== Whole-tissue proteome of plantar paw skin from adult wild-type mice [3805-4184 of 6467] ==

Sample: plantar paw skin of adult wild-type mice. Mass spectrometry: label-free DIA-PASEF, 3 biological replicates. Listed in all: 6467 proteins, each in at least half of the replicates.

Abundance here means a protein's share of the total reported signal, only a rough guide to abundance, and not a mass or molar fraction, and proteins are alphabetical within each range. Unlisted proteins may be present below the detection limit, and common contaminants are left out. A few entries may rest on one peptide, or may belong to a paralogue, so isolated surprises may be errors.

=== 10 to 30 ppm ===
* Abcb7 – Iron-sulfur clusters transporter ABCB7, mitochondrial
* Acss1 – Acetyl-coenzyme A synthetase 2-like, mitochondrial
* Adam17 – Disintegrin and metalloproteinase domain-containing protein 17
* Adgrl2 – Adhesion G protein-coupled receptor L2
* Aga – N(4)-(beta-N-acetylglucosaminyl)-L-asparaginase
* Akt2 – RAC-beta serine/threonine-protein kinase
* Aldh5a1 – Succinate-semialdehyde dehydrogenase, mitochondrial
* Amfr – E3 ubiquitin-protein ligase AMFR
* Ampd3 – AMP deaminase 3
* Ank1 – Ankyrin-1
* Ankrd13a – Ankyrin repeat domain-containing protein 13A
* Ankzf1 – tRNA endonuclease ANKZF1
* Ano6 – Anoctamin-6
* Antxr2 – Anthrax toxin receptor 2
* Ap1s2 – AP-1 complex subunit sigma-2
* Ap3b1/Ap3b2 – AP-3 complex subunit beta-1
* Ap3s2 – AP-3 complex subunit sigma-2
* Aph1a – Gamma-secretase subunit APH-1A
* Apip – Methylthioribulose-1-phosphate dehydratase
* Arhgef17 – Rho guanine nucleotide exchange factor 17
* Arid1a – AT-rich interactive domain-containing protein 1A
* Arid1b – AT-rich interactive domain-containing protein 1B
* Arl6ip6 – ADP-ribosylation factor-like protein 6-interacting protein 6
* Arsb – Arylsulfatase B
* Arvcf – Splicing regulator ARVCF
* Ascc1 – Activating signal cointegrator 1 complex subunit 1
* Ascc2 – Activating signal cointegrator 1 complex subunit 2
* Aspa – Aspartoacylase
* Atp6ap2 – Renin receptor
* Atp7a – Copper-transporting ATPase 1
* Atrx – Transcriptional regulator ATRX
* Atxn7l3b – Ataxin-7-like protein 3B
* Bak1 – Bcl-2 homologous antagonist/killer
* Bcl10 – B-cell lymphoma/leukemia 10
* Bcl7c – B-cell CLL/lymphoma 7 protein family member C
* Bmpr2 – Bone morphogenetic protein receptor type-2
* C9 – Complement component C9
* Cadm4 – Cell adhesion molecule 4
* Cavin4 – Caveolae-associated protein 4
* Cbfb – Core-binding factor subunit beta
* Cbll1 – E3 ubiquitin-protein ligase Hakai
* Ccdc86 – Coiled-coil domain-containing protein 86
* Cd14 – Monocyte differentiation antigen CD14
* Cdc123 – Translation initiation factor eIF2 assembly protein
* Cdc16 – Cell division cycle protein 16 homolog
* Cdc73 – Parafibromin
* Cdh3 – Cadherin-3
* Cdh5 – Cadherin-5
* Cds1 – Phosphatidate cytidylyltransferase 1
* Cers5 – Ceramide synthase 5
* Cfi – Complement factor I
* Chchd6 – MICOS complex subunit Mic25
* Chd7/Chd8 – Chromodomain-helicase-DNA-binding protein 7
* Chi3l1 – Chitinase-3-like protein 1
* Chm – Rab proteins geranylgeranyltransferase component A 1
* Cisd2 – CDGSH iron-sulfur domain-containing protein 2
* Clca2 – Calcium-activated chloride channel regulator 2
* Clcc1 – Chloride channel CLIC-like protein 1
* Cldnd1 – Claudin domain-containing protein 1
* Clip4 – CAP-Gly domain-containing linker protein 4
* Cln5 – Bis(monoacylglycero)phosphate synthase CLN5
* Cmtr1 – Cap-specific mRNA (nucleoside-2'-O-)-methyltransferase 1
* Cnnm3 – Metal transporter CNNM3
* Cnot11 – CCR4-NOT transcription complex subunit 11
* Cnot4 – CCR4-NOT transcription complex subunit 4
* Cnot6l – CCR4-NOT transcription complex subunit 6-like
* Cnot7 – CCR4-NOT transcription complex subunit 7
* Cnot8 – CCR4-NOT transcription complex subunit 8
* Cnst – Consortin
* Cog1 – Conserved oligomeric Golgi complex subunit 1
* Cog2 – Conserved oligomeric Golgi complex subunit 2
* Col16a1 – Collagen alpha-1(XVI) chain
* Colec12 – Collectin-12
* Cox6b1 – Cytochrome c oxidase subunit 6B1
* Crbn – Protein cereblon
* Cstf2 – Cleavage stimulation factor subunit 2
* Ctnnal1 – Alpha-catulin
* Ctsg – Cathepsin G
* Cul4a/Cul4b – Cullin-4A
* Cuta – Protein CutA
* Cwf19l1 – CWF19-like protein 1
* Dap3 – Small ribosomal subunit protein mS29
* Dcaf11 – DDB1- and CUL4-associated factor 11
* Dcakd – Dephospho-CoA kinase domain-containing protein
* Ddx27 – Probable ATP-dependent RNA helicase DDX27
* Ddx41 – Probable ATP-dependent RNA helicase DDX41
* Ddx56 – Probable ATP-dependent RNA helicase DDX56
* Decr2 – Peroxisomal 2,4-dienoyl-CoA reductase [(3E)-enoyl-CoA-producing]
* Derl2 – Derlin-2
* Dhodh – Dihydroorotate dehydrogenase (quinone), mitochondrial
* Dhx30 – ATP-dependent RNA helicase DHX30
* Diaph2 – Protein diaphanous homolog 2
* Dip2a – Disco-interacting protein 2 homolog A
* Dnajb12 – DnaJ homolog subfamily B member 12
* Dnttip1 – Deoxynucleotidyltransferase terminal-interacting protein 1
* Dtymk – Thymidylate kinase
* Duoxa1 – Dual oxidase maturation factor 1
* Eef1e1 – Eukaryotic translation elongation factor 1 epsilon-1
* Efr3a – Protein EFR3 homolog A
* Ei24 – Etoposide-induced protein 2.4
* Eipr1 – EARP and GARP complex-interacting protein 1
* Elane – Neutrophil elastase
* Eloa – Elongin-A
* Elovl7 – Very long chain fatty acid elongase 7
* Elp4 – Elongator complex protein 4
* Emc10 – ER membrane protein complex subunit 10
* Endog – Endonuclease G, mitochondrial
* Epn1 – Epsin-1
* Erc1 – ELKS/Rab6-interacting/CAST family member 1
* Ercc3 – General transcription and DNA repair factor IIH helicase/translocase subunit XPB
* Exph5 – Exophilin-5
* Fadd – FAS-associated death domain protein
* Fam234b – Protein FAM234B
* Fam50a – Protein FAM50A
* Fam76b – Protein FAM76B
* Flad1 – FAD synthase
* Fmo1 – Flavin-containing monooxygenase 1
* Fstl1 – Follistatin-related protein 1
* Ftsj3 – pre-rRNA 2'-O-ribose RNA methyltransferase FTSJ3
* Fxr2 – RNA-binding protein FXR2
* Gab1 – GRB2-associated-binding protein 1
* Gcdh – Glutaryl-CoA dehydrogenase, mitochondrial
* Gdpd2 – Glycerophosphoinositol inositolphosphodiesterase GDPD2
* Gfod1 – Glucose-fructose oxidoreductase domain-containing protein 1
* Gfpt1 – Glutamine--fructose-6-phosphate aminotransferase [isomerizing] 1
* Ggcx – Vitamin K-dependent gamma-carboxylase
* Ghitm – Growth hormone-inducible transmembrane protein
* Gid8 – Glucose-induced degradation protein 8 homolog
* Git2 – ARF GTPase-activating protein GIT2
* Glb1 – Beta-galactosidase
* Glrx5 – Glutaredoxin-related protein 5, mitochondrial
* Gm94 – Uncharacterized protein C5orf46 homolog
* Golga1 – Golgin subfamily A member 1
* Gosr2 – Golgi SNAP receptor complex member 2
* Gpcpd1 – Glycerophosphocholine phosphodiesterase GPCPD1
* Grpel1 – GrpE protein homolog 1, mitochondrial
* Gstt2 – Glutathione S-transferase theta-2
* Gtf2e1 – General transcription factor IIE subunit 1
* H2-DMa – Class II histocompatibility antigen, M alpha chain
* H6pd – GDH/6PGL endoplasmic bifunctional protein
* Hacl1 – 2-hydroxyacyl-CoA lyase 1
* Hars2 – Histidine--tRNA ligase, mitochondrial
* Hcar2 – Hydroxycarboxylic acid receptor 2
* Hdhd3 – Haloacid dehalogenase-like hydrolase domain-containing protein 3
* Hdhd5 – Haloacid dehalogenase-like hydrolase domain-containing 5
* Hebp1 – Heme-binding protein 1
* Hectd3 – E3 ubiquitin-protein ligase HECTD3
* Hexim1 – Protein HEXIM1
* Hint2 – Adenosine 5'-monophosphoramidase HINT2
* Hook1 – Protein Hook homolog 1
* Hpgds – Hematopoietic prostaglandin D synthase
* Hs1bp3 – HCLS1-binding protein 3
* Hs2st1 – Heparan sulfate 2-O-sulfotransferase 1
* Iap
* Ifi205a – Interferon-activable protein 205-A
* Igf2r – Cation-independent mannose-6-phosphate receptor
* Igk-V19-17
* Ikbkg – NF-kappa-B essential modulator
* Il1a – Interleukin-1 alpha
* Il36a – Interleukin-36 alpha
* Ilvbl – 2-hydroxyacyl-CoA lyase 2
* Impdh1 – Inosine-5'-monophosphate dehydrogenase 1
* Inf2 – Inverted formin-2
* Ints4 – Integrator complex subunit 4
* Ints7 – Integrator complex subunit 7
* Irgq – Immunity-related GTPase family Q protein
* Isca2 – Iron-sulfur cluster assembly 2 homolog, mitochondrial
* Isy1 – Pre-mRNA-splicing factor ISY1 homolog
* Itsn1 – Intersectin-1
* Itsn2 – Intersectin-2
* Jagn1 – Protein jagunal homolog 1
* Jam3 – Junctional adhesion molecule C
* Jtb – Protein JTB
* Kifbp – KIF-binding protein
* Klf13 – Krueppel-like factor 13
* Kpna4 – Importin subunit alpha-3
* Kyat3 – Kynurenine--oxoglutarate transaminase 3
* Lclat1 – Lysocardiolipin acyltransferase 1
* Ldb1 – LIM domain-binding protein 1
* Lipa – Lysosomal acid lipase/cholesteryl ester hydrolase
* Llgl2 – LLGL scribble cell polarity complex component 2
* Lonrf1 – LON peptidase N-terminal domain and RING finger protein 1
* Man2c1 – Alpha-mannosidase 2C1
* Manf – Mesencephalic astrocyte-derived neurotrophic factor
* Mapkapk2 – MAP kinase-activated protein kinase 2
* Mbd2 – Methyl-CpG-binding domain protein 2
* Mboat7 – Membrane-bound acylglycerophosphatidylinositol O-acyltransferase MBOAT7
* Mettl3 – N(6)-adenosine-methyltransferase catalytic subunit METTL3
* Mettl9 – Protein-L-histidine N-pros-methyltransferase
* Mpp7 – MAGUK p55 subfamily member 7
* Mrpl46 – Large ribosomal subunit protein mL46
* Mrps2 – Small ribosomal subunit protein uS2m
* Mrps35 – Small ribosomal subunit protein mS35
* Mrrf – Ribosome-recycling factor, mitochondrial
* Msi2 – RNA-binding protein Musashi homolog 2
* Mst1r – Macrophage-stimulating protein receptor
* Mta1 – Metastasis-associated protein MTA1
* Mtif2 – Translation initiation factor IF-2, mitochondrial
* Mtmr9 – Myotubularin-related protein 9
* Mtres1 – Mitochondrial transcription rescue factor 1
* Myef2 – Myelin expression factor 2
* Mylk2 – Myosin light chain kinase 2, skeletal/cardiac muscle
* Myo1g – Unconventional myosin-Ig
* Myo9a – Unconventional myosin-IXa
* Naaa – N-acylethanolamine-hydrolyzing acid amidase
* Naalad2 – N-acetylated-alpha-linked acidic dipeptidase 2
* Nacc1 – Nucleus accumbens-associated protein 1
* Ncapd2 – Condensin complex subunit 1
* Ncf1 – Neutrophil cytosol factor 1
* Nck1 – SH2/SH3 adapter protein Nck1
* Ndel1 – Nuclear distribution protein nudE-like 1
* Ndufc2 – NADH dehydrogenase [ubiquinone] 1 subunit C2
* Ndufs6 – NADH dehydrogenase [ubiquinone] iron-sulfur protein 6, mitochondrial
* Nectin1 – Nectin-1
* Nek7 – Serine/threonine-protein kinase Nek7
* Nek9 – Serine/threonine-protein kinase Nek9
* Nfu1 – NFU1 iron-sulfur cluster scaffold homolog, mitochondrial
* Nisch – Nischarin
* Nit1 – Deaminated glutathione amidase
* Nkrf – NF-kappa-B-repressing factor
* Nol11 – Nucleolar protein 11
* Nol7 – U3 small nucleolar RNA-associated protein NOL7
* Nop53 – Ribosome biogenesis protein NOP53
* Npepl1 – Probable aminopeptidase NPEPL1
* Nsa2 – Ribosome biogenesis protein NSA2 homolog
* Ntan1 – Protein N-terminal asparagine amidohydrolase
* Nudt9 – ADP-ribose pyrophosphatase, mitochondrial
* Numbl – Numb-like protein
* Nvl – Nuclear valosin-containing protein-like
* Obp2a – Odorant-binding protein 2a
* Ogfr – Opioid growth factor receptor
* Ormdl1 – ORM1-like protein 1
* P2rx4 – P2X purinoceptor 4
* Pacs1 – Phosphofurin acidic cluster sorting protein 1
* Paf1 – RNA polymerase II-associated factor 1 homolog
* Pald1 – Paladin
* Parvb – Beta-parvin
* Pcm1 – Pericentriolar material 1 protein
* Pde6d – Retinal rod rhodopsin-sensitive cGMP 3',5'-cyclic phosphodiesterase subunit delta
* Pdk1 – [Pyruvate dehydrogenase (acetyl-transferring)] kinase isozyme 1, mitochondrial
* Pdk3 – [Pyruvate dehydrogenase (acetyl-transferring)] kinase isozyme 3, mitochondrial
* Pgghg – Protein-glucosylgalactosylhydroxylysine glucosidase
* Phactr4 – Phosphatase and actin regulator 4
* Phospho1 – Phosphoethanolamine/phosphocholine phosphatase
* Phyhip/Phyhipl – Phytanoyl-CoA hydroxylase-interacting protein
* Pigk – GPI-anchor transamidase
* Pik3c3 – Phosphatidylinositol 3-kinase catalytic subunit type 3
* Pik3r4 – Phosphoinositide 3-kinase regulatory subunit 4
* Plekha1 – Pleckstrin homology domain-containing family A member 1
* Plod3 – Multifunctional procollagen lysine hydroxylase and glycosyltransferase LH3
* Pnpt1 – Polyribonucleotide nucleotidyltransferase 1, mitochondrial
* Pofut1 – GDP-fucose protein O-fucosyltransferase 1
* Poldip2 – Polymerase delta-interacting protein 2
* Pom121 – Nuclear envelope pore membrane protein POM 121
* Ppcs – Phosphopantothenate--cysteine ligase
* Ppip5k2 – Inositol hexakisphosphate and diphosphoinositol-pentakisphosphate kinase 2
* Ppp1r12c – Protein phosphatase 1 regulatory subunit 12C
* Ppp1r8 – Nuclear inhibitor of protein phosphatase 1
* Ppp3cb – Serine/threonine-protein phosphatase 2B catalytic subunit beta isoform
* Ppp6r1 – Serine/threonine-protein phosphatase 6 regulatory subunit 1
* Ppt2 – Lysosomal thioesterase PPT2
* Prg4 – Proteoglycan 4
* Prkcb – Protein kinase C beta type
* Prkg1 – cGMP-dependent protein kinase 1
* Prorsd1 – Prolyl-tRNA synthetase associated domain-containing protein 1
* Prpsap1 – Phosphoribosyl pyrophosphate synthase-associated protein 1
* Prtn3 – Myeloblastin
* Psmf1 – Proteasome inhibitor PI31 subunit
* Ptk2b – Protein-tyrosine kinase 2-beta
* Ptprg – Receptor-type tyrosine-protein phosphatase gamma
* Pus10 – tRNA pseudouridine synthase Pus10
* Rab33b – Ras-related protein Rab-33B
* Rab4a – Ras-related protein Rab-4A
* Rad50 – DNA repair protein RAD50
* Ralgapa1 – Ral GTPase-activating protein subunit alpha-1
* Rbm26 – RNA-binding protein 26
* Rbms2 – RNA-binding motif, single-stranded-interacting protein 2
* Rbp1 – Retinol-binding protein 1
* Rdh16 – Retinol dehydrogenase 16
* Rdh7 – Retinol dehydrogenase 7
* Relch – RAB11-binding protein RELCH
* Reps1 – RalBP1-associated Eps domain-containing protein 1
* Rfc2 – Replication factor C subunit 2
* Rhbdf1 – Inactive rhomboid protein 1
* Rmc1 – Regulator of MON1-CCZ1 complex
* Rmnd5a – E3 ubiquitin-protein ligase RMND5A
* Rp2 – Protein XRP2
* Rpap3 – RNA polymerase II-associated protein 3
* Rps19bp1 – Active regulator of SIRT1
* Rrp1 – Ribosomal RNA processing protein 1 homolog A
* Rtkn – Rhotekin
* S100a1 – Protein S100-A1
* S100a13 – Protein S100-A13
* Sash1 – SAM and SH3 domain-containing protein 1
* Scap – Sterol regulatory element-binding protein cleavage-activating protein
* Scfd2 – Sec1 family domain-containing protein 2
* Sco2 – Protein SCO2 homolog, mitochondrial
* Scyl1 – N-terminal kinase-like protein
* Sdr39u1 – Epimerase family protein SDR39U1
* Sec16a – Protein transport protein Sec16A
* Sec24a – Protein transport protein Sec24A
* Selenop – Selenoprotein P
* Serpini1 – Neuroserpin
* Sgce – Epsilon-sarcoglycan
* Sh3pxd2a – SH3 and PX domain-containing protein 2A
* Slc27a1 – Long-chain fatty acid transport protein 1
* Slc41a3 – Solute carrier family 41 member 3
* Smad1 – Mothers against decapentaplegic homolog 1
* Smarca2 – SWI/SNF-related matrix-associated actin-dependent regulator of chromatin subfamily A member 2
* Smchd1 – Structural maintenance of chromosomes flexible hinge domain-containing protein 1
* Smndc1 – Survival of motor neuron-related-splicing factor 30
* Smtn – Smoothelin
* Snx15 – Sorting nexin-15
* Spint1 – Kunitz-type protease inhibitor 1
* Spta1 – Spectrin alpha chain, erythrocytic 1
* Sptb/Sptbn1 – Spectrin beta chain, erythrocytic
* Srd5a3 – Polyprenal reductase
* Srgap2 – SLIT-ROBO Rho GTPase-activating protein 2
* Srpk2 – SRSF protein kinase 2
* Srpx2 – Sushi repeat-containing protein SRPX2
* Stag1/Stag2 – Cohesin subunit SA-1
* Stx5 – Syntaxin-5
* Supv3l1 – ATP-dependent RNA helicase SUPV3L1, mitochondrial
* Swap70 – Switch-associated protein 70
* Syap1 – Synapse-associated protein 1
* Tacc1 – Transforming acidic coiled-coil-containing protein 1
* Tars2 – Threonine--tRNA ligase, mitochondrial
* Tatdn1 – Deoxyribonuclease TATDN1
* Tbc1d9b – TBC1 domain family member 9B
* Tbca – Tubulin-specific chaperone A
* Tbcc – Tubulin-specific chaperone C
* Tbce – Tubulin-specific chaperone E
* Tbk1 – Serine/threonine-protein kinase TBK1
* Tdp2 – Tyrosyl-DNA phosphodiesterase 2
* Tead3 – Transcriptional enhancer factor TEF-5
* Terf2 – Telomeric repeat-binding factor 2
* Tesc – Calcineurin B homologous protein 3
* Thoc3 – THO complex subunit 3
* Tkfc – Triokinase/FMN cyclase
* Tmco1 – Calcium load-activated calcium channel
* Tmed1 – Transmembrane emp24 domain-containing protein 1
* Tmem70 – Transmembrane protein 70, mitochondrial
* Tmem79 – Transmembrane protein 79
* Tmx2 – Thioredoxin-related transmembrane protein 2
* Tnrc6b – Trinucleotide repeat-containing gene 6B protein
* Tns4 – Tensin-4
* Trappc1 – Trafficking protein particle complex subunit 1
* Trappc9 – Trafficking protein particle complex subunit 9
* Trir – Telomerase RNA component interacting RNase
* Ttc22 – Tetratricopeptide repeat protein 22
* Tusc3 – Dolichyl-diphosphooligosaccharide--protein glycosyltransferase subunit TUSC3
* Tyms – Thymidylate synthase
* Ube2q2 – Ubiquitin-conjugating enzyme E2 Q2
* Ubl4a – Ubiquitin-like protein 4A
* Ubqln1/Ubqln2 – Ubiquilin-1
* Uqcc2 – Ubiquinol-cytochrome c reductase complex assembly factor 2
* Usp25 – Ubiquitin carboxyl-terminal hydrolase 25
* Usp8 – Ubiquitin carboxyl-terminal hydrolase 8
* Utp11 – Probable U3 small nucleolar RNA-associated protein 11
* Utp20 – Small subunit processome component 20 homolog
* Vangl2 – Vang-like protein 2
* Vat1l – Synaptic vesicle membrane protein VAT-1 homolog-like
* Vps35l – VPS35 endosomal protein-sorting factor-like
* Vwa1 – von Willebrand factor A domain-containing protein 1
* Washc1 – WASH complex subunit 1
* Washc2 – WASH complex subunit 2
* Washc4 – WASH complex subunit 4
* Wdr13 – WD repeat-containing protein 13
* Wdr43 – WD repeat-containing protein 43
* Wdr47 – WD repeat-containing protein 47
* Wdr75 – WD repeat-containing protein 75
* Wls – Protein wntless homolog
* Wwp2 – NEDD4-like E3 ubiquitin-protein ligase WWP2
* Yipf1 – Protein YIPF1
* Zc2hc1a – Zinc finger C2HC domain-containing protein 1A
* Zc3h18 – Zinc finger CCCH domain-containing protein 18
* Zc3hc1 – Zinc finger C3HC-type protein 1
* Zdhhc5 – Palmitoyltransferase ZDHHC5
* Zfand6 – AN1-type zinc finger protein 6
* Zfp36l2 – mRNA decay activator protein ZFP36L2